Nudt13 NAD(P)H pyrophosphatase NUDT13, mitochondrial, Rattus norvegicus

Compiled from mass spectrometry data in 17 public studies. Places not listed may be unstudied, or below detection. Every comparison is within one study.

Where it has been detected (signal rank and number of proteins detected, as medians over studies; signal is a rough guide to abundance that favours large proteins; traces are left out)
• heart; no. 1400 of 4300 (6 studies, 1100 to 2200)
• left ventricle; no. 1900 of 5400 (1 study)
• right ventricle; no. 2000 of 5300 (1 study)
• heart left ventricle; no. 1700 of 3300 (4 studies, 1100 to 1900)
• liver; no. 2300 of 5600 (2 studies, 1500 to 3200)
• kidney; no. 2800 of 7600 (2 studies, 2100 to 3600)
• right atrium; no. 2800 of 5700 (1 study)
• kidney tubules; no. 3200 of 5900 (1 study)
• left atrium; no. 3200 of 5600 (1 study)
• INS-1E cells; no. 6900 of 10000 (1 study)

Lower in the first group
• thapsigargin 200 nM (16 h) vs untreated — rat INS-1E insulinoma cells — 1.5× (n=2)
• thapsigargin 200 nM (24 h) vs untreated — rat INS-1E insulinoma cells — 1.3× (n=2)
• Tbx18 transduction vs GFP transduction — neonatal rat ventricular myocytes in culture — 1.5× (n=5)

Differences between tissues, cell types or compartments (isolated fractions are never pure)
• left atrium vs left ventricle — heart tissue of rats — 3.6× lower (n=3)